Mus musculus Asxl2 – Putative Polycomb group protein ASXL2

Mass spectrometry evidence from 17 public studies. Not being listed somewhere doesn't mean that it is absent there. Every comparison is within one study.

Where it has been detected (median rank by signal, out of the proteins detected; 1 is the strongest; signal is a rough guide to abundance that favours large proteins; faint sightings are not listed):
• C2C12 cells  no. 1700 of 7200 (1 study)
• E0771 cells  no. 3300 of 6000 (1 study)
• retina  no. 3700 of 7700 (1 study)
• embryonic stem cells  no. 3100 of 5000 (3 studies, 2800 to 5100)
• Th17 cells  no. 3700 of 6000 (1 study)
• B16-F10 cells  no. 4800 of 7400 (1 study)
• colon epithelial cells  no. 5300 of 7700 (1 study)

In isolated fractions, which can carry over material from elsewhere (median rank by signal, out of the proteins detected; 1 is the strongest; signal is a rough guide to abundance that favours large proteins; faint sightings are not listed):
• C2C12 cells, nucleus  no. 530 of 5800 (1 study)

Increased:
• chromatin purified by SPACE from 46C mouse embryonic stem cells | 2i + LIF medium vs serum + LIF medium | 1.7-fold (n=2)
• intestinal epithelial cells isolated from the colon of mice | wild-type Citrobacter rodentium infection vs uninfected | 1.4-fold (n=2)

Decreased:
• cytoplasmic fraction of bone marrow cells from INR leukemic mice co-cultured with bone marrow endothelial cells | Compound 27 Elovl1 inhibitor (5 days) vs vehicle | 1.7-fold (n=3)
• cultured primary mouse mast cells | IgE, IL-4 and IL-33 vs untreated | 1.6-fold (n=4)

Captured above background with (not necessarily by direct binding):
• streptavidin pull-downs from mouse embryonic stem cells expressing a p300 proximity-labelling fusion | biotin-labelled p300 proximity pull-down vs no-biotin control | quantified only in Plus biotin (n=6)
• streptavidin pull-downs from mouse gastruloids expressing a p300 proximity-labelling fusion | biotin-labelled p300 proximity pull-down vs no-biotin control | quantified only in Plus biotin (n=3)

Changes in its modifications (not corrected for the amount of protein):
• S146 phosphorylation (Q8BZ32): mouse Ba/F3 pro-B cells expressing JAK2 | ruxolitinib and EPO vs EPO alone, wild-type JAK2 | 2.1-fold higher (n=4)
• S150 phosphorylation (Q8BZ32): mouse 3T3-L1 adipocytes differentiated in culture | insulin (100 nM, 10 min) vs no insulin, in MPQ-treated cells | 4.5-fold higher (n=4)
• S150 phosphorylation (Q8BZ32): mouse 3T3-L1 adipocytes differentiated in culture | TNF vs untreated, both insulin-stimulated | 1.9-fold lower (n=4)
• S160 phosphorylation (Q8BZ32): ULK1/ULK2 double knockout mouse embryonic fibroblasts | HBSS starvation (1 h) vs fed DMEM, in ULK1-re-expressing cells | 1.7-fold lower (n=5)
• S373 phosphorylation (Q8BZ32): mouse Ba/F3 pro-B cells expressing JAK2 | EPO vs untreated, wild-type JAK2 | 1.8-fold higher (n=4)
• S395 phosphorylation (Q8BZ32): mouse Ba/F3 pro-B cells expressing JAK2 | JAK2 V617F vs wild-type JAK2, both untreated | 2.3-fold lower (n=4)
• S395 phosphorylation (Q8BZ32): mouse Ba/F3 pro-B cells expressing JAK2 | EPO vs untreated, wild-type JAK2 | 2.1-fold lower (n=4)
• S434 phosphorylation (Q8BZ32): mouse Ba/F3 pro-B cells expressing JAK2 | EPO vs untreated, wild-type JAK2 | 1.8-fold higher (n=4)
• S590 phosphorylation (Q8BZ32): mouse 3T3-L1 adipocytes differentiated in culture | insulin (100 nM, 10 min) vs no insulin, in control cells | 14-fold higher (n=6)
• S590 phosphorylation (Q8BZ32): mouse 3T3-L1 adipocytes differentiated in culture | insulin (100 nM, 10 min) vs no insulin, in dexamethasone-treated cells | quantified only in dex insulin (n=4)
• S590 phosphorylation (Q8BZ32): mouse 3T3-L1 adipocytes differentiated in culture | insulin (100 nM, 10 min) vs no insulin, in TNF-treated cells | 4.9-fold higher (n=4)
• S590 phosphorylation (Q8BZ32): mouse 3T3-L1 adipocytes differentiated in culture | insulin (100 nM, 10 min) vs no insulin, in MPQ-treated cells | quantified only in MPQ insulin (n=4); this study has 2 more such comparisons
• T642 phosphorylation (Q8BZ32): mouse 3T3-L1 adipocytes differentiated in culture | antimycin A vs untreated, both insulin-stimulated | 4.4-fold lower (n=4)